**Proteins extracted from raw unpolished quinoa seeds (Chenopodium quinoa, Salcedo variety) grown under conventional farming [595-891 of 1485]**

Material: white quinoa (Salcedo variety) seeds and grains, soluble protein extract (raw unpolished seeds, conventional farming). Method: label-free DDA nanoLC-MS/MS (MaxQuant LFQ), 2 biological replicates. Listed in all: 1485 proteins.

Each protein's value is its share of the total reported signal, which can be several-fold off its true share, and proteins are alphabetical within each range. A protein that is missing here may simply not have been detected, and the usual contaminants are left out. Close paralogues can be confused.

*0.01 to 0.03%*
XP_021713634.1 (eukaryotic translation initiation factor 3 subunit C-like); XP_021713714.1 (nucleosome assembly protein 1); XP_021714848.1 (uncharacterized protein LOC110682811); XP_021715413.1 (eukaryotic translation initiation factor 3 subunit G-like); XP_021715791.1 (40S ribosomal protein S23); XP_021715872.1 (26S proteasome regulatory subunit RPN13-like); XP_021716542.1 (aldehyde dehydrogenase family 7 member B4); XP_021716631.1 (universal stress protein PHOS32-like isoform X2); XP_021716785.1 (protein TIC110, chloroplastic-like); XP_021717495.1 (protein SLOW GREEN 1, chloroplastic-like); XP_021717585.1 (carbamoyl-phosphate synthase large chain, chloroplastic-like); XP_021717733.1 (high mobility group B protein 3-like); XP_021718039.1 (gamma carbonic anhydrase 1, mitochondrial-like); XP_021718809.1 (26S proteasome non-ATPase regulatory subunit 14 homolog); XP_021719688.1 (polyadenylate-binding protein RBP45-like); XP_021720580.1 (dnaJ protein homolog ANJ1); XP_021720619.1 (5-methyltetrahydropteroyltriglutamate--homocysteine methyltransferase-like); XP_021720722.1 (50S ribosomal protein L4, chloroplastic-like); XP_021720761.1 (proliferating cell nuclear antigen); XP_021720768.1 (tubulin beta-2 chain-like); XP_021721243.1 (uncharacterized protein LOC110688787); XP_021721348.1 (uncharacterized protein LOC110688897).
XP_021721599.1 (DEAD-box ATP-dependent RNA helicase 37-like); XP_021721725.1 (isoleucine--tRNA ligase, cytoplasmic-like); XP_021721734.1 (proteasome subunit beta type-4-like); XP_021722492.1 (ras-related protein Rab11B); XP_021722566.1 (polyadenylate-binding protein 2-like); XP_021722644.1 (30S ribosomal protein S9, chloroplastic); XP_021722960.1 (single-stranded DNA-binding protein WHY1, chloroplastic-like); XP_021723344.1 (2,3-bisphosphoglycerate-independent phosphoglycerate mutase-like); XP_021724166.1 (uncharacterized protein At5g39570-like); XP_021724263.1 (S-formylglutathione hydrolase-like); XP_021724360.1 (serine carboxypeptidase-like isoform X2); XP_021724519.1 (26S proteasome non-ATPase regulatory subunit 11 homolog); XP_021724608.1 (uncharacterized protein LOC110691938); XP_021725054.1 (peroxygenase-like); XP_021725269.1 (ATP-dependent Clp protease ATP-binding subunit CLPT1, chloroplastic-like isoform X2); XP_021725570.1 (acyl-CoA-binding protein-like); XP_021725612.1 (14-3-3-like protein D); XP_021726471.1 (30S ribosomal protein S5, chloroplastic); XP_021726933.1 (3-isopropylmalate dehydratase large subunit, chloroplastic-like isoform X1); XP_021727036.1 (probable nucleoredoxin 1); XP_021727997.1 (50S ribosomal protein L27, chloroplastic); XP_021728013.1 (gamma aminobutyrate transaminase 3, chloroplastic-like isoform X2).
XP_021728234.1 (uncharacterized protein LOC110695289); XP_021728657.1 (cell division protein FtsZ homolog 2-1, chloroplastic-like); XP_021728837.1 (serine/threonine-protein phosphatase PP2A catalytic subunit-like); XP_021730303.1 (pre-mRNA-processing factor 19-like); XP_021730770.1 (29 kDa ribonucleoprotein A, chloroplastic-like); XP_021732568.1 (uncharacterized protein LOC110699354); XP_021733260.1 (probable 26S proteasome non-ATPase regulatory subunit 3); XP_021733446.1 (60S ribosomal protein L5-like); XP_021734351.1 (uncharacterized protein LOC110701070 isoform X1); XP_021735042.1 (cysteine proteinase COT44-like); XP_021735259.1 (protein disulfide isomerase-like 2-3); XP_021735444.1 (threonine--tRNA ligase, mitochondrial 1-like); XP_021735457.1 (aspartate aminotransferase, cytoplasmic-like); XP_021735627.1 (50S ribosomal protein L31, chloroplastic); XP_021736697.1 (SNF1-related protein kinase regulatory subunit gamma-like PV42a); XP_021736817.1 (coatomer subunit beta-1-like isoform X2); XP_021736932.1 (thioredoxin-like protein Clot); XP_021736943.1 (wound-induced basic protein-like); XP_021737446.1 (leucine--tRNA ligase, cytoplasmic-like); XP_021738598.1 (ras-related protein Rab7-like); XP_021739312.1 (50S ribosomal protein L1, chloroplastic-like); XP_021739530.1 (peroxidase 57-like).
XP_021739688.1 (50S ribosomal protein L10, chloroplastic-like); XP_021739877.1 (ATP-dependent 6-phosphofructokinase 2-like); XP_021740322.1 (protein CutA, chloroplastic-like); XP_021741405.1 (hexokinase-1); XP_021741896.1 (temperature-induced lipocalin-1-like); XP_021742054.1 (UTP--glucose-1-phosphate uridylyltransferase-like); XP_021742252.1 (serine/arginine-rich splicing factor RSZ22-like); XP_021742473.1 (NADPH-dependent aldehyde reductase 1, chloroplastic-like); XP_021742662.1 (protein disulfide-isomerase like 2-1-like); XP_021743577.1 (14-3-3-like protein); XP_021743656.1 (heme-binding-like protein At3g10130, chloroplastic); XP_021744145.1 (elongation factor 1-alpha-like isoform X1); XP_021744587.1 (serine carboxypeptidase-like 45); XP_021744739.1 (pyruvate decarboxylase 2-like); XP_021745183.1 (protein DJ-1 homolog D-like isoform X2); XP_021745427.1 (probable inactive purple acid phosphatase 29); XP_021745662.1 (delta(3,5)-Delta(2,4)-dienoyl-CoA isomerase, peroxisomal-like); XP_021745760.1 (glycine-rich RNA-binding protein 4, mitochondrial-like); XP_021746153.1 (mitochondrial outer membrane protein porin of 36 kDa); XP_021746313.1 (probable phospholipid hydroperoxide glutathione peroxidase isoform X2); XP_021746329.1 (probable steroid-binding protein 3); XP_021746741.1 (NADH dehydrogenase [ubiquinone] flavoprotein 1, mitochondrial).
XP_021746783.1 (ribonuclease 1-like); XP_021747108.1 (WD-40 repeat-containing protein MSI4-like); XP_021747116.1 (GTP-binding protein YPTM2-like); XP_021747643.1 (probable cytosolic oligopeptidase A); XP_021747754.1 (glutathione S-transferase U17-like); XP_021749249.1 (phosphoglucan, water dikinase, chloroplastic-like isoform X1); XP_021749258.1 (selenium-binding protein 1-like); XP_021749775.1 (peptidyl-prolyl cis-trans isomerase FKBP15-1-like); XP_021749838.1 (28 kDa ribonucleoprotein, chloroplastic-like); XP_021750091.1 (eukaryotic translation initiation factor-like); XP_021750564.1 (succinate--CoA ligase); XP_021750594.1 (uridine 5-monophosphate synthase-like); XP_021751776.1 (probable fructokinase-4); XP_021751789.1 (cyanate hydratase-like); XP_021751880.1 (2-alkenal reductase (NADP(+)-dependent)-like); XP_021752815.1 (serine/threonine-protein kinase SRK2I-like); XP_021753342.1 (polyadenylate-binding protein 2-like); XP_021753474.1 (NADP-dependent D-sorbitol-6-phosphate dehydrogenase-like); XP_021754057.1 (alpha-xylosidase 1-like); XP_021754187.1 (puromycin-sensitive aminopeptidase-like isoform X2); XP_021754357.1 (serine/threonine-protein phosphatase 2A 65 kDa regulatory subunit A beta isoform); XP_021754962.1 (probable NADH dehydrogenase [ubiquinone] 1 alpha subcomplex subunit 5, mitochondrial).
XP_021755152.1 (50S ribosomal protein L3, chloroplastic); XP_021755504.1 (2S albumin-like); XP_021756032.1 (mitochondrial phosphate carrier protein 3, mitochondrial-like); XP_021756231.1 (fasciclin-like arabinogalactan protein 10); XP_021756320.1 (eukaryotic translation initiation factor 3 subunit M-like); XP_021757357.1 (thiosulfate/3-mercaptopyruvate sulfurtransferase 2); XP_021757603.1 (6-phosphogluconate dehydrogenase, decarboxylating 2, chloroplastic); XP_021757604.1 (V-type proton ATPase subunit E); XP_021757818.1 (peroxisomal acyl-coenzyme A oxidase 1-like); XP_021757834.1 (probable Xaa-Pro aminopeptidase P); XP_021757898.1 (uncharacterized protein LOC110722927); XP_021758456.1 (asparagine--tRNA ligase, cytoplasmic 1-like); XP_021758491.1 (11-beta-hydroxysteroid dehydrogenase 1B-like); XP_021758514.1 (14-3-3-like protein isoform X2); XP_021758843.1 (tryptophan synthase beta chain 1-like); XP_021758901.1 (polyadenylate-binding protein RBP45-like); XP_021759150.1 (4-alpha-glucanotransferase, chloroplastic/amyloplastic-like); XP_021760055.1 (phosphoserine aminotransferase, chloroplastic, partial); XP_021760136.1 (isocitrate dehydrogenase); XP_021760697.1 (pyrophosphate-energized vacuolar membrane proton pump-like); XP_021761279.1 (uncharacterized protein LOC110726121 isoform X3); XP_021761707.1 (eukaryotic peptide chain release factor subunit 1-3).
XP_021762586.1 (proline--tRNA ligase, cytoplasmic-like); XP_021763161.1 (uncharacterized protein Os08g0359500-like); XP_021763237.1 (pathogenesis-related protein STH-21-like); XP_021764466.1 (3-hydroxyisobutyryl-CoA hydrolase-like protein 3, mitochondrial isoform X2); XP_021764564.1 (NADH-cytochrome b5 reductase-like protein); XP_021765058.1 (mediator of RNA polymerase II transcription subunit 36a-like); XP_021765144.1 (membrane steroid-binding protein 2-like); XP_021765167.1 (oxygen-dependent coproporphyrinogen-III oxidase, chloroplastic-like); XP_021765219.1 (phosphoglucomutase, chloroplastic-like); XP_021765668.1 (late embryogenesis abundant protein 18-like); XP_021766358.1 (acetyl-CoA acetyltransferase, cytosolic 1-like); XP_021766536.1 (probable small nuclear ribonucleoprotein G); XP_021766822.1 (pyrophosphate--fructose 6-phosphate 1-phosphotransferase subunit beta-like); XP_021766859.1 (dihydrolipoyllysine-residue succinyltransferase component of 2-oxoglutarate dehydrogenase complex 1, mitochondrial-like); XP_021767949.1 (mitochondrial import inner membrane translocase subunit Tim13-like); XP_021768047.1 (ATP-dependent Clp protease proteolytic subunit-related protein 4, chloroplastic-like); XP_021768154.1 (glycine cleavage system H protein, mitochondrial-like); XP_021768170.1 (late embryogenesis abundant protein 18-like); XP_021768197.1 (bifunctional protein FolD 2); XP_021768341.1 (ATP-dependent Clp protease proteolytic subunit 4, chloroplastic-like); XP_021768363.1 (glucose-6-phosphate isomerase, cytosolic-like isoform X1); XP_021768412.1 (hsp70-Hsp90 organizing protein 3-like).
XP_021769145.1 (26S proteasome non-ATPase regulatory subunit 7 homolog A-like); XP_021769243.1 (ferritin-3, chloroplastic-like); XP_021769437.1 (ABC transporter F family member 4-like); XP_021770271.1 (V-type proton ATPase subunit F); XP_021770840.1 (glucose-6-phosphate 1-dehydrogenase, cytoplasmic-like); XP_021771049.1 (heat shock cognate 70 kDa protein 2); XP_021771108.1 (26S proteasome non-ATPase regulatory subunit 12 homolog A-like); XP_021771303.1 (citrate synthase, glyoxysomal-like); XP_021771563.1 (soluble inorganic pyrophosphatase 6, chloroplastic-like); XP_021772119.1 (RNA-binding protein Y14-like); XP_021772327.1 (protein krasavietz-like); XP_021772403.1 (ATP-dependent Clp protease proteolytic subunit 5, chloroplastic-like); XP_021772490.1 (S-adenosylmethionine synthase 4-like); XP_021772815.1 (eukaryotic translation initiation factor 3 subunit A-like); XP_021773139.1 (pathogenesis-related protein PR-4-like); XP_021773485.1 (40S ribosomal protein S17-like); XP_021773781.1 (UBP1-associated protein 2C-like); XP_021773786.1 (multiple organellar RNA editing factor 8, chloroplastic/mitochondrial-like isoform X2); XP_021774776.1 (peptidyl-prolyl cis-trans isomerase-like); XP_021774920.1 (lysine--tRNA ligase, cytoplasmic-like); XP_021774967.1 (importin subunit beta-1-like); XP_021775345.1 (SKP1-like protein 1A).
XP_021775395.1 (serine/arginine-rich splicing factor SR34B-like isoform X5); XP_021775807.1 (mitochondrial import inner membrane translocase subunit TIM8-like); XP_021775939.1 (probable S-adenosylmethionine-dependent methyltransferase At5g38100); XP_021775975.1 (eukaryotic translation initiation factor 3 subunit L-like isoform X2); XP_021776500.1 (protein argonaute 4B-like); YP_009380167.1 (ribosomal protein L14 (chloroplast)); YP_009380216.1 (ribosomal protein S4 (chloroplast)); YP_009380273.1 (ribosomal protein S7 (chloroplast)); YP_009380276.1 (ribosomal protein L2 (chloroplast)); YP_009561118.1 (NADH dehydrogenase subunit 7 (mitochondrion)).

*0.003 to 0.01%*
XP_021713782.1 (sulfite oxidase-like); XP_021714847.1 (uncharacterized oxidoreductase At4g09670-like); XP_021715607.1 (5-methyltetrahydropteroyltriglutamate--homocysteine methyltransferase-like); XP_021716019.1 (uncharacterized protein At4g28440-like); XP_021716228.1 (11S globulin seed storage protein 2-like); XP_021717542.1 (uncharacterized protein LOC110685341); XP_021720280.1 (uncharacterized protein LOC110687938); XP_021720673.1 (peptidyl-prolyl cis-trans isomerase CYP20-1-like); XP_021720847.1 (triosephosphate isomerase, cytosolic-like); XP_021723522.1 (arginine--tRNA ligase, chloroplastic/mitochondrial-like isoform X2); XP_021723602.1 (uncharacterized protein LOC110690984 isoform X2); XP_021725249.1 (glutathione reductase, chloroplastic-like); XP_021725516.1 (FAM10 family protein At4g22670-like); XP_021726065.1 (upstream activation factor subunit UAF30-like); XP_021726288.1 (probable NAD(P)H dehydrogenase (quinone) FQR1-like 1); XP_021727916.1 (uncharacterized protein LOC110695035); XP_021728326.1 (beta-galactosidase 8-like); XP_021728575.1 (heterogeneous nuclear ribonucleoprotein 1); XP_021729114.1 (starch synthase 1, chloroplastic/amyloplastic-like); XP_021729368.1 (probable glutathione S-transferase parC); XP_021730079.1 (tripeptidyl-peptidase 2-like); XP_021730224.1 (probable calcium-binding protein CML13); XP_021730555.1 (glyceraldehyde-3-phosphate dehydrogenase GAPCP2, chloroplastic-like); XP_021731103.1 (uncharacterized protein LOC110698011 isoform X2); XP_021731657.1 (calnexin homolog); XP_021733485.1 (uncharacterized protein LOC110700278); XP_021733695.1 (betaine aldehyde dehydrogenase, chloroplastic); XP_021735190.1 (ubiquitin-conjugating enzyme E2 variant 1D-like); XP_021735482.1 (la protein 1-like); XP_021736000.1 (ATP-dependent Clp protease proteolytic subunit-related protein 2, chloroplastic-like isoform X2).
XP_021736656.1 (protein TOPLESS); XP_021737413.1 (2-deoxymugineic-acid 2-dioxygenase-like); XP_021738375.1 (proteasome subunit alpha type-4-like); XP_021738466.1 (presequence protease 1, chloroplastic/mitochondrial-like); XP_021738597.1 (2-oxoglutarate dehydrogenase, mitochondrial-like); XP_021739628.1 (spliceosome-associated protein 130 A-like); XP_021740952.1 (adenylosuccinate synthetase 2, chloroplastic-like); XP_021741281.1 (gibberellin-regulated protein 14); XP_021742699.1 (ADP-ribosylation factor 2); XP_021743165.1 (probable 6-phosphogluconolactonase 4, chloroplastic); XP_021743650.1 (glucose-6-phosphate isomerase 1, chloroplastic-like); XP_021744576.1 (putative methyltransferase DDB_G0268948); XP_021745284.1 (glyceraldehyde-3-phosphate dehydrogenase A, chloroplastic); XP_021745960.1 (60S ribosomal protein L9-like); XP_021745974.1 (L-ascorbate peroxidase, cytosolic); XP_021746770.1 (proteasome subunit beta type-7-A-like); XP_021746967.1 (pyruvate kinase 1, cytosolic-like); XP_021748012.1 (arginase 1, mitochondrial-like); XP_021748977.1 (eukaryotic translation initiation factor 3 subunit H); XP_021749213.1 (probable aldo-keto reductase 4); XP_021751317.1 (eukaryotic initiation factor 4A-3); XP_021751846.1 (uncharacterized protein LOC110717454); XP_021752150.1 (ornithine carbamoyltransferase, chloroplastic-like); XP_021754875.1 (ferredoxin--nitrite reductase, chloroplastic-like); XP_021755700.1 (aspartate carbamoyltransferase 1, chloroplastic-like); XP_021755998.1 (uncharacterized protein LOC110721175); XP_021756471.1 (putative 4-hydroxy-4-methyl-2-oxoglutarate aldolase 3); XP_021757579.1 (peroxisomal biogenesis factor 6 isoform X1); XP_021759976.1 (110 kDa U5 small nuclear ribonucleoprotein component CLO); XP_021760361.1 (ubiquitin-conjugating enzyme E2 28 isoform X2).
XP_021760728.1 (probable sucrose-phosphate synthase); XP_021760770.1 (ricin B-like lectin EULS3); XP_021761138.1 (mitochondrial import inner membrane translocase subunit Tim9); XP_021762166.1 (probable voltage-gated potassium channel subunit beta); XP_021762173.1 (leucine aminopeptidase 1-like); XP_021762346.1 (proteasome subunit beta type-3-A); XP_021762392.1 (porphobilinogen deaminase, chloroplastic-like); XP_021762464.1 (probable alpha-mannosidase At5g13980); XP_021763288.1 (mitochondrial amidoxime-reducing component 1-like isoform X2); XP_021763310.1 (ras GTPase-activating protein-binding protein 2-like isoform X3); XP_021763544.1 (ubiquitin receptor RAD23d-like); XP_021763546.1 (30S ribosomal protein 3, chloroplastic); XP_021763731.1 (eukaryotic initiation factor 4A-9-like); XP_021763751.1 (aminopeptidase M1-like); XP_021764829.1 (splicing factor U2af small subunit B-like); XP_021764874.1 (cytochrome b-c1 complex subunit 9-like); XP_021766393.1 (50S ribosomal protein L9, chloroplastic-like); XP_021766795.1 (fumarylacetoacetase); XP_021768096.1 (ATP synthase subunit delta, mitochondrial-like); XP_021768236.1 (phosphoethanolamine N-methyltransferase-like); XP_021768826.1 (serine--tRNA ligase-like); XP_021769150.1 (17.8 kDa class I heat shock protein-like); XP_021769282.1 (alpha-soluble NSF attachment protein 2-like); XP_021769587.1 (NADPH-dependent aldo-keto reductase, chloroplastic-like isoform X1); XP_021769812.1 (peptidyl-prolyl cis-trans isomerase CYP19-3-like); XP_021770131.1 (CTP synthase-like); XP_021770281.1 (2-methyl-6-phytyl-1,4-hydroquinone methyltransferase, chloroplastic); XP_021770513.1 (DEAD-box ATP-dependent RNA helicase 38-like); XP_021770818.1 (uncharacterized protein LOC110735007); XP_021770907.1 (chaperone protein ClpB3, chloroplastic-like).
XP_021771043.1 (probable mitochondrial-processing peptidase subunit beta, mitochondrial); XP_021772105.1 (cinnamoyl-CoA reductase 1-like); XP_021772328.1 (isopentenyl-diphosphate Delta-isomerase I); XP_021773059.1 (probable nucleolar protein 5-2); XP_021773542.1 (uncharacterized protein LOC110737493); XP_021773692.1 (probable bifunctional methylthioribulose-1-phosphate dehydratase/enolase-phosphatase E1 1); XP_021774751.1 (aspartate--tRNA ligase 2, cytoplasmic-like); XP_021775008.1 (cytochrome b5-like); XP_021775200.1 (protein SLOW GREEN 1, chloroplastic-like); XP_021775295.1 (eukaryotic peptide chain release factor GTP-binding subunit ERF3A-like); XP_021775804.1 (pyruvate dehydrogenase E1 component subunit beta-1, mitochondrial-like); XP_021776037.1 (sucrose-phosphatase 2-like); XP_021776186.1 (phosphoribosylformylglycinamidine cyclo-ligase, chloroplastic-like); XP_021776462.1 (50S ribosomal protein L6, chloroplastic); XP_021776486.1 (B-cell receptor-associated protein 31-like); YP_009380112.1 (ribosomal protein S16 (chloroplast)); YP_009380170.1 (ribosomal protein L22 (chloroplast)); YP_009380236.1 (ribosomal protein S18 (chloroplast)); YP_009380239.1 (ClpP (chloroplast)); YP_009380247.1 (ribosomal protein S11 (chloroplast)); YP_009380253.1 (ribosomal protein S3 (chloroplast)).